## ALDH4A1, Multifunctional fusion protein in Felis catus

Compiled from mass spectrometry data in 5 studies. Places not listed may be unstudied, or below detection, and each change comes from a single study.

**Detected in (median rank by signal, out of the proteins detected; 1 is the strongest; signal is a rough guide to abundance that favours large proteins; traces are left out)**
renal cortex [no. 80 of 2600 (1 study)]
renal medulla [no. 130 of 2400 (1 study)]
oocytes [no. 310 of 3200 (1 study)]
heart [no. 190 of 530 (1 study)]
skeletal muscle [no. 580 of 2100 (1 study)]
brain [no. 740 of 1300 (1 study)]
connective tissue [no. 940 of 1800 (1 study)]